Title: Cricetulus griseus I79_010919 (Spectrin beta chain, brain 1)

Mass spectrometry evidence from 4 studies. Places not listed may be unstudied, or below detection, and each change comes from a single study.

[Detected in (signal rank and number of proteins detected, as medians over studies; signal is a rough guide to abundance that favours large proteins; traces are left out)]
CHO-K1GS cells; rank 59 of 4700 (1 study)
CHO-K1 cells; rank 190 of 4400 (3 studies, 34 to 770)

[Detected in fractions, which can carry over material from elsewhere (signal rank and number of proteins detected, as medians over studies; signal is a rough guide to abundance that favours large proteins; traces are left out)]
CHO cells, subcellular fractions pooled; rank 550 of 4600 (1 study)